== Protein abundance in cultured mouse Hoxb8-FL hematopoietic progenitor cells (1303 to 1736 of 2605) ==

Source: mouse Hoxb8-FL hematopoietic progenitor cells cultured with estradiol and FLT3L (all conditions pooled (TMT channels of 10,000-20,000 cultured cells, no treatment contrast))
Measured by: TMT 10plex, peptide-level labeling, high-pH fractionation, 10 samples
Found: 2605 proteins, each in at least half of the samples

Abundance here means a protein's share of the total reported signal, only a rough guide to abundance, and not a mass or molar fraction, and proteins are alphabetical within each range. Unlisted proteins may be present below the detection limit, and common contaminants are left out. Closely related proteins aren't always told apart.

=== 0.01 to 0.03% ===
gene	description
Aarsd1	Alanyl-tRNA editing protein Aarsd1
Acat2	Acetyl-CoA acetyltransferase, cytosolic
Acsl5	Long-chain-fatty-acid--CoA ligase 5
Actr1a	Alpha-centractin
Acy1	Aminoacylase-1
Adam10	Disintegrin and metalloproteinase domain-containing protein 10
Adgrg3	Adhesion G protein-coupled receptor G3
Adgrl4	Adhesion G protein-coupled receptor L4
Adnp	Activity-dependent neuroprotector homeobox protein
Afg3l2	Mitochondrial inner membrane m-AAA protease component AFG3L2
Ahcyl1	S-adenosylhomocysteine hydrolase-like protein 1
Akr7a2	Aflatoxin B1 aldehyde reductase member 2
Akt1	RAC-alpha serine/threonine-protein kinase
Aldh16a1	Aldehyde dehydrogenase family 16 member A1
Anp32b	Acidic leucine-rich nuclear phosphoprotein 32 family member B
Arhgap1	Rho GTPase-activating protein 1
Atp13a1	Endoplasmic reticulum transmembrane helix translocase
Atp1a3	Sodium/potassium-transporting ATPase subunit alpha-3
Atp2b4	Plasma membrane calcium-transporting ATPase 4
Atp6v1c1	V-type proton ATPase subunit C 1
B4galnt1	Beta-1,4 N-acetylgalactosaminyltransferase 1
Baz1a	Bromodomain adjacent to zinc finger domain protein 1A
Bcat2	Branched-chain-amino-acid aminotransferase, mitochondrial
Bola2	BolA-like protein 2
Brd3	Bromodomain-containing protein 3
Brk1	Protein BRICK1
Capn1	Calpain-1 catalytic subunit
Ccdc22	Coiled-coil domain-containing protein 22
Ccdc47	PAT complex subunit CCDC47
Ccl9	C-C motif chemokine 9
Cdk1	Cyclin-dependent kinase 1
Cggbp1	CGG triplet repeat-binding protein 1
Chaf1b	Chromatin assembly factor 1 subunit B
Ciao1	Probable cytosolic iron-sulfur protein assembly protein CIAO1
Ckap5	Cytoskeleton-associated protein 5
Clns1a	Methylosome subunit pICln
Clpp	ATP-dependent Clp protease proteolytic subunit, mitochondrial
Cnn3	Calponin-3
Col1a2	Collagen alpha-2(I) chain
Col2a1	Collagen alpha-1(II) chain
Cops2	COP9 signalosome complex subunit 2
Cops7a	COP9 signalosome complex subunit 7a
Copz1	Coatomer subunit zeta-1
Coro2a	Coronin-2A
Cpsf1	Cleavage and polyadenylation specificity factor subunit 1
Crnkl1	Crooked neck-like protein 1
Csk	Tyrosine-protein kinase CSK
Cstf2	Cleavage stimulation factor subunit 2
Ctbp1	C-terminal-binding protein 1
Ctbp2	C-terminal-binding protein 2
Ctsc	Dipeptidyl peptidase 1
Cyb5r3	NADH-cytochrome b5 reductase 3
Cyc1	Cytochrome c1, heme protein, mitochondrial
Cyp51a1	Lanosterol 14-alpha demethylase
D8Ertd738e	Leydig cell tumor 10 kDa protein homolog
Dazap1	DAZ-associated protein 1
Dcaf7	DDB1- and CUL4-associated factor 7
Dcaf8	DDB1- and CUL4-associated factor 8
Denr	Density-regulated protein
Dido1	Death-inducer obliterator 1
Dnajc9	DnaJ homolog subfamily C member 9
Dnm2	Dynamin-2
Dock10	Dedicator of cytokinesis protein 10
Dpy30	Protein dpy-30 homolog
Edc4	Enhancer of mRNA-decapping protein 4
Eif2a	Eukaryotic translation initiation factor 2A
Emc8	ER membrane protein complex subunit 8
Eml2	Echinoderm microtubule-associated protein-like 2
Erlin2	Erlin-2
Erp44	Endoplasmic reticulum resident protein 44
Etfdh	Electron transfer flavoprotein-ubiquinone oxidoreductase, mitochondrial
FAM120A	Constitutive coactivator of PPAR-gamma-like protein 1
Fis1	Mitochondrial fission 1 protein
Flt3	Receptor-type tyrosine-protein kinase FLT3
Frg1	Protein FRG1
Fto	Alpha-ketoglutarate-dependent dioxygenase FTO
Galk1	Galactokinase
Gatad2a	Transcriptional repressor p66 alpha
Gigyf2	GRB10-interacting GYF protein 2
Gk	Glycerol kinase
Gnb1	Guanine nucleotide-binding protein G(I)/G(S)/G(T) subunit beta-1
Golm1	Golgi membrane protein 1
Got1	Aspartate aminotransferase, cytoplasmic
Gpx1	Glutathione peroxidase 1
Grk2	Beta-adrenergic receptor kinase 1
Gstp1	Glutathione S-transferase P 1
Guk1	Guanylate kinase
H1-0	Histone H1.0
Hacd3	Very-long-chain (3R)-3-hydroxyacyl-CoA dehydratase 3
Hccs	Holocytochrome c-type synthase
Hirip3	HIRA-interacting protein 3
Hspa2	Heat shock-related 70 kDa protein 2
Hypk	Huntingtin-interacting protein K
Iars2	Isoleucine--tRNA ligase, mitochondrial
Ik	Protein Red
Impdh1	Inosine-5'-monophosphate dehydrogenase 1
Ipo11	Importin-11
Itpa	Inosine triphosphate pyrophosphatase
Jpt1	Jupiter microtubule associated homolog 1
Kat7	Histone acetyltransferase KAT7
Kctd12	BTB/POZ domain-containing protein KCTD12
Kif27	Kinesin-like protein KIF27
Krt8	Keratin, type II cytoskeletal 8
Letm1	Mitochondrial proton/calcium exchanger protein
Lpcat2	Lysophosphatidylcholine acyltransferase 2
Map1s	Microtubule-associated protein 1S
Marcksl1	MARCKS-related protein
Memo1	Protein MEMO1
Metap2	Methionine aminopeptidase 2
Morf4l1	Mortality factor 4-like protein 1
Mrpl24	Large ribosomal subunit protein uL24m
Mrpl43	Large ribosomal subunit protein mL43
Mrto4	mRNA turnover protein 4 homolog
Mtarc2	Mitochondrial amidoxime reducing component 2
Mtatp8	ATP synthase F(0) complex subunit 8
Muc13	Mucin-13
Mvp	Major vault protein
Nap1l1	Nucleosome assembly protein 1-like 1
Ncf4	Neutrophil cytosol factor 4
Nckap1l	Nck-associated protein 1-like
Ndufa2	NADH dehydrogenase [ubiquinone] 1 alpha subcomplex subunit 2
Ndufaf2	NADH dehydrogenase [ubiquinone] 1 alpha subcomplex assembly factor 2
Ndufb11	NADH dehydrogenase [ubiquinone] 1 beta subcomplex subunit 11, mitochondrial
Ndufb4	NADH dehydrogenase [ubiquinone] 1 beta subcomplex subunit 4
Ndufb8	NADH dehydrogenase [ubiquinone] 1 beta subcomplex subunit 8, mitochondrial
Ndufc2	NADH dehydrogenase [ubiquinone] 1 subunit C2
Ndufs2	NADH dehydrogenase [ubiquinone] iron-sulfur protein 2, mitochondrial
Ndufs4	NADH dehydrogenase [ubiquinone] iron-sulfur protein 4, mitochondrial
Ndufs6	NADH dehydrogenase [ubiquinone] iron-sulfur protein 6, mitochondrial
Necap2	Adaptin ear-binding coat-associated protein 2
Nol11	Nucleolar protein 11
Nop16	Nucleolar protein 16
Npm3	Nucleoplasmin-3
Nptn	Neuroplastin
Nsf	Vesicle-fusing ATPase
Nub1	NEDD8 ultimate buster 1
Nup160	Nuclear pore complex protein Nup160
Nup37	Nucleoporin Nup37
Pafah1b1	Platelet-activating factor acetylhydrolase IB subunit beta
Paip2	Polyadenylate-binding protein-interacting protein 2
Pdcd4	Programmed cell death protein 4
Pdxk	Pyridoxal kinase
Pgrmc2	Membrane-associated progesterone receptor component 2
Pik3r1	Phosphatidylinositol 3-kinase regulatory subunit alpha
Pitpnb	Phosphatidylinositol transfer protein beta isoform
Pmpca	Mitochondrial-processing peptidase subunit alpha
Pold1	DNA polymerase delta catalytic subunit
Postn	Periostin
Ppif	Peptidyl-prolyl cis-trans isomerase F, mitochondrial
Ppp1r12a	Protein phosphatase 1 regulatory subunit 12A
Ppp2r2a	Serine/threonine-protein phosphatase 2A 55 kDa regulatory subunit B alpha isoform
Ppp4c	Serine/threonine-protein phosphatase 4 catalytic subunit
Ppp4r2	Serine/threonine-protein phosphatase 4 regulatory subunit 2
Ppp6c	Serine/threonine-protein phosphatase 6 catalytic subunit
Pqbp1	Polyglutamine-binding protein 1
Prim1	DNA primase small subunit
Prkaca	cAMP-dependent protein kinase catalytic subunit alpha
Prpf3	U4/U6 small nuclear ribonucleoprotein Prp3
Prpf38b	Pre-mRNA-splicing factor 38B
Psmd9	26S proteasome non-ATPase regulatory subunit 9
Psmg2	Proteasome assembly chaperone 2
Ptcd3	Small ribosomal subunit protein mS39
Ptpn7	Tyrosine-protein phosphatase non-receptor type 7
Ptrh2	Peptidyl-tRNA hydrolase 2, mitochondrial
Pum3	Pumilio homolog 3
Purb	Transcriptional regulator protein Pur-beta
Pus10	tRNA pseudouridine synthase Pus10
Pwp2	Periodic tryptophan protein 2 homolog
Pycr3	Pyrroline-5-carboxylate reductase 3
Pym1	Partner of Y14 and mago
Q8K039	Uncharacterized protein KIAA1143 homolog
Rbm22	Pre-mRNA-splicing factor RBM22
Rbm28	RNA-binding protein 28
Rbpj	Recombining binding protein suppressor of hairless
Rcn3	Reticulocalbin-3
Rcor1	REST corepressor 1
Rcsd1	CapZ-interacting protein
Rfc1	Replication factor C subunit 1
Rgn	Regucalcin
Rnaseh2b	Ribonuclease H2 subunit B
Rnaseh2c	Ribonuclease H2 subunit C
Rnps1	RNA-binding protein with serine-rich domain 1
Rpap3	RNA polymerase II-associated protein 3
Rpl22l1	Ribosomal protein eL22-like 1
Rpl37	Large ribosomal subunit protein eL37
Rps6ka1	Ribosomal protein S6 kinase alpha-1
Rrm2	Ribonucleoside-diphosphate reductase subunit M2
Rrp12	RRP12-like protein
Rtf1	RNA polymerase-associated protein RTF1 homolog
Rtn4	Reticulon-4
RTRAF	RNA transcription, translation and transport factor protein
S100a11	Protein S100-A11
S100a13	Protein S100-A13
Samm50	Sorting and assembly machinery component 50 homolog
Sbds	Ribosome maturation protein SBDS
Scamp2	Secretory carrier-associated membrane protein 2
Scamp3	Secretory carrier-associated membrane protein 3
Sec11a	Signal peptidase complex catalytic subunit SEC11A
Sec11c	Signal peptidase complex catalytic subunit SEC11C
Sec63	Translocation protein SEC63 homolog
Septin6	Septin-6
Serinc3	Serine incorporator 3
Setd3	Actin-histidine N-methyltransferase
Sf3a2	Splicing factor 3A subunit 2
Sf3b4	Splicing factor 3B subunit 4
Sin3a	Paired amphipathic helix protein Sin3a
Slc25a11	Mitochondrial 2-oxoglutarate/malate carrier protein
Sms	Spermine synthase
Snrpd1	Small nuclear ribonucleoprotein Sm D1
Sp110	Sp110 nuclear body protein
Spag7	Sperm-associated antigen 7
Sparc	SPARC
Sptlc1	Serine palmitoyltransferase 1
Srp14	Signal recognition particle 14 kDa protein
Srp9	Signal recognition particle 9 kDa protein
Srpk1	SRSF protein kinase 1
Ssr1	Translocon-associated protein subunit alpha
Stt3b	Dolichyl-diphosphooligosaccharide--protein glycosyltransferase subunit STT3B
Stub1	E3 ubiquitin-protein ligase CHIP
Surf6	Surfeit locus protein 6
Syne3	Nesprin-3
Taok3	Serine/threonine-protein kinase TAO3
Tapbp	Tapasin
Tbl1x	F-box-like/WD repeat-containing protein TBL1X
Thumpd1	THUMP domain-containing protein 1
Timm50	Mitochondrial import inner membrane translocase subunit TIM50
Timm8b	Mitochondrial import inner membrane translocase subunit Tim8 B
Timm9	Mitochondrial import inner membrane translocase subunit Tim9
Tmco1	Calcium load-activated calcium channel
Tmed9	Transmembrane emp24 domain-containing protein 9
Tnpo3	Transportin-3
Tsfm	Elongation factor Ts, mitochondrial
Tyms	Thymidylate synthase
Ugt1a7	UDP-glucuronosyltransferase 1A7
Utp18	U3 small nucleolar RNA-associated protein 18 homolog
Utp4	U3 small nucleolar RNA-associated protein 4 homolog
Vapb	Vesicle-associated membrane protein-associated protein B
Vps4b	Vacuolar protein sorting-associated protein 4B
Vwa5a	von Willebrand factor A domain-containing protein 5A
Was	Actin nucleation-promoting factor WAS
Wdr82	WD repeat-containing protein 82
Xab2	Pre-mRNA-splicing factor SYF1
Zc3h18	Zinc finger CCCH domain-containing protein 18
Zc3hav1	Zinc finger CCCH-type antiviral protein 1
Znf638	Zinc finger protein 638

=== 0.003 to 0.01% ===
symbol	name
Abcb7	Iron-sulfur clusters transporter ABCB7, mitochondrial
Acap1	Arf-GAP with coiled-coil, ANK repeat and PH domain-containing protein 1
Acot1	Acyl-coenzyme A thioesterase 1
Agk	Acylglycerol kinase, mitochondrial
Ampd2	AMP deaminase 2
Amy1	Alpha-amylase 1
Ankrd17	Ankyrin repeat domain-containing protein 17
Anxa4	Annexin A4
Ap2a1	AP-2 complex subunit alpha-1
Apbb1ip	Amyloid beta A4 precursor protein-binding family B member 1-interacting protein
Aqr	RNA helicase aquarius
Arfgap2	ADP-ribosylation factor GTPase-activating protein 2
Arhgap45	Rho GTPase-activating protein 45
Arih1	E3 ubiquitin-protein ligase ARIH1
Babam1	BRISC and BRCA1-A complex member 1
Bag2	BAG family molecular chaperone regulator 2
Bag6	Large proline-rich protein BAG6
Bak1	Bcl-2 homologous antagonist/killer
Bcl7a	B-cell CLL/lymphoma 7 protein family member A
Bsg	Basigin
Casp1	Caspase-1
Cbr1	Carbonyl reductase [NADPH] 1
Ccdc124	Coiled-coil domain-containing protein 124
Cd1d1	Antigen-presenting glycoprotein CD1d1
Cdc40	Pre-mRNA-processing factor 17
Cdk12	Cyclin-dependent kinase 12
Cep85	Centrosomal protein of 85 kDa
Cfdp1	Craniofacial development protein 1
Chmp1a	Charged multivesicular body protein 1a
Chmp2a	Charged multivesicular body protein 2a
Cirbp	Cold-inducible RNA-binding protein
Clasp1	CLIP-associating protein 1
Clic4	Chloride intracellular channel protein 4
Clip1	CAP-Gly domain-containing linker protein 1
Clptm1	Putative lipid scramblase CLPTM1
Cops3	COP9 signalosome complex subunit 3
Cox17	Cytochrome c oxidase copper chaperone
Csnk1a1	Casein kinase I isoform alpha
Cstf1	Cleavage stimulation factor subunit 1
Cux1	Homeobox protein cut-like 1
Czib	CXXC motif containing zinc binding protein
Dap	Death-associated protein 1
Dcun1d2	DCN1-like protein 2
Dnpep	Aspartyl aminopeptidase
Drg2	Developmentally-regulated GTP-binding protein 2
Dstn	Destrin
Dynlrb1	Dynein light chain roadblock-type 1
Eea1	Early endosome antigen 1
Efr3a	Protein EFR3 homolog A
Elac2	Zinc phosphodiesterase ELAC protein 2
Eloa	Elongin-A
Elp2	Elongator complex protein 2
Emc10	ER membrane protein complex subunit 10
Emg1	Ribosomal RNA small subunit methyltransferase NEP1
Ep400	E1A-binding protein p400
Epb41	Protein 4.1
Erg	Transcriptional regulator ERG
Esf1	ESF1 homolog
Exoc4	Exocyst complex component 4
Exosc10	Exosome complex component 10
Exosc2	Exosome complex component RRP4
Ezh2	Histone-lysine N-methyltransferase EZH2
Fam111a	Serine protease FAM111A
Fam162a	Protein FAM162A
Far1	Fatty acyl-CoA reductase 1
Fdxr	NADPH:adrenodoxin oxidoreductase, mitochondrial
Fnbp1	Formin-binding protein 1
Ftsj3	pre-rRNA 2'-O-ribose RNA methyltransferase FTSJ3
Get3	ATPase GET3
Gmfb	Glia maturation factor beta
Gmip	GEM-interacting protein
Gtf2b	Transcription initiation factor IIB
Hgfac	Hepatocyte growth factor activator serine protease
Hibadh	3-hydroxyisobutyrate dehydrogenase, mitochondrial
Hnrnph2	Heterogeneous nuclear ribonucleoprotein H2
Hpcal1	Hippocalcin-like protein 1
Htra2	Serine protease HTRA2, mitochondrial
Icam2	Intercellular adhesion molecule 2
Ipo4	Importin-4
Ipo9	Importin-9
Isoc2a	Isochorismatase domain-containing protein 2A
Ist1	IST1 homolog
Kif11	Kinesin-like protein KIF11
Kif15	Kinesin-like protein KIF15
Kif4	Chromosome-associated kinesin KIF4
Las1l	Ribosomal biogenesis protein LAS1L
Lsm14a	Protein LSM14 homolog A
Lsm3	U6 snRNA-associated Sm-like protein LSm3
Lypla2	Acyl-protein thioesterase 2
Map4	Microtubule-associated protein 4
Mapkapk3	MAP kinase-activated protein kinase 3
Mcts1	Malignant T-cell-amplified sequence 1
Mecr	Enoyl-[acyl-carrier-protein] reductase, mitochondrial
Mettl26	Methyltransferase-like 26
Morc3	MORC family CW-type zinc finger protein 3
Mrpl3	Large ribosomal subunit protein uL3m
Mrpl39	Large ribosomal subunit protein mL39
Mrps35	Small ribosomal subunit protein mS35
Myo1f	Unconventional myosin-If
Naa10	N-alpha-acetyltransferase 10
Ncln	BOS complex subunit NCLN
Ndufv3	NADH dehydrogenase [ubiquinone] flavoprotein 3, mitochondrial
Nipsnap1	Protein NipSnap homolog 1
Nol6	Nucleolar protein 6
Nudcd2	NudC domain-containing protein 2
Nudt21	Cleavage and polyadenylation specificity factor subunit 5
Pals2	Protein PALS2
Papola	Poly(A) polymerase alpha
Papss1	Bifunctional 3'-phosphoadenosine 5'-phosphosulfate synthase 1
Papss2	Bifunctional 3'-phosphoadenosine 5'-phosphosulfate synthase 2
Pbrm1	Protein polybromo-1
Pcp4l1	Purkinje cell protein 4-like protein 1
Pcyox1	Prenylcysteine oxidase 1
Pcyox1l	Prenylcysteine oxidase 1-like
Pds5b	Sister chromatid cohesion protein PDS5 homolog B
Pfdn5	Prefoldin subunit 5
Pfdn6	Prefoldin subunit 6
Pgam5	Serine/threonine-protein phosphatase PGAM5, mitochondrial
Pigt	GPI-anchor transamidase component PIGT
Plscr1	Phospholipid scramblase 1
Poldip2	Polymerase delta-interacting protein 2
Poldip3	Polymerase delta-interacting protein 3
Polr1c	DNA-directed RNA polymerases I and III subunit RPAC1
Polr2e	DNA-directed RNA polymerases I, II, and III subunit RPABC1
Ppp1cb	Serine/threonine-protein phosphatase PP1-beta catalytic subunit
Ppp1r7	Protein phosphatase 1 regulatory subunit 7
Ppp2r1b	Serine/threonine-protein phosphatase 2A 65 kDa regulatory subunit A beta isoform
Psmg1	Proteasome assembly chaperone 1
Ptpa	Serine/threonine-protein phosphatase 2A activator
Pycr2	Pyrroline-5-carboxylate reductase 2
Rab27a	Ras-related protein Rab-27A
Rab35	Ras-related protein Rab-35
Rabep2	Rab GTPase-binding effector protein 2
Ralb	Ras-related protein Ral-B
Ramac	RNA guanine-N7 methyltransferase activating subunit
Rars2	Probable arginine--tRNA ligase, mitochondrial
Rasgrp2	RAS guanyl-releasing protein 2
Rbbp5	Retinoblastoma-binding protein 5
Rbbp6	E3 ubiquitin-protein ligase RBBP6
Rcn1	Reticulocalbin-1
Rdh11	Retinol dehydrogenase 11
Rfc3	Replication factor C subunit 3
Rfc5	Replication factor C subunit 5
Ripk1	Receptor-interacting serine/threonine-protein kinase 1
Rnf20	E3 ubiquitin-protein ligase BRE1A
Rnf213	E3 ubiquitin-protein ligase RNF213
Rnf40	E3 ubiquitin-protein ligase BRE1B
Rps19bp1	Active regulator of SIRT1
Rrp9	U3 small nucleolar RNA-interacting protein 2
Safb2	Scaffold attachment factor B2
Samhd1	Deoxynucleoside triphosphate triphosphohydrolase SAMHD1
Sash3	SAM and SH3 domain-containing protein 3
Scfd1	Sec1 family domain-containing protein 1
Sec23ip	SEC23-interacting protein
Selenbp1	Methanethiol oxidase
Sfxn3	Sideroflexin-3
Smarcad1	SWI/SNF-related matrix-associated actin-dependent regulator of chromatin subfamily A containing DEAD/H box 1
Snrpe	Small nuclear ribonucleoprotein E
Snx6	Sorting nexin-6
Sri	Sorcin
Steap3	Metalloreductase STEAP3
Tbrg4	FAST kinase domain-containing protein 4
Tes	Testin
Tfip11	Tuftelin-interacting protein 11
Thoc2	THO complex subunit 2
Thoc5	THO complex subunit 5 homolog
Tia1	Cytotoxic granule associated RNA binding protein TIA1
Tial1	Nucleolysin TIAR
Timm10	Mitochondrial import inner membrane translocase subunit Tim10
Timm23	Mitochondrial import inner membrane translocase subunit Tim23
Tipin	TIMELESS-interacting protein
Tmx3	Protein disulfide-isomerase TMX3
Tomm34	Mitochondrial import receptor subunit TOM34
Trnt1	CCA tRNA nucleotidyltransferase 1, mitochondrial
Tsnax	Translin-associated protein X
Tuba1c	Tubulin alpha-1C chain
Ube4b	Ubiquitin conjugation factor E4 B
Usp15	Ubiquitin carboxyl-terminal hydrolase 15
Usp47	Ubiquitin carboxyl-terminal hydrolase 47
Usp7	Ubiquitin carboxyl-terminal hydrolase 7
Usp9x	Ubiquitin carboxyl-terminal hydrolase 9X
Utp6	U3 small nucleolar RNA-associated protein 6 homolog
Vps36	Vacuolar protein-sorting-associated protein 36
Wdr3	WD repeat-containing protein 3
Wdr75	WD repeat-containing protein 75
Ythdf1	YTH domain-containing family protein 1
Yy1	Transcriptional repressor protein YY1
Zc3h4	Zinc finger CCCH domain-containing protein 4
Zyx	Zyxin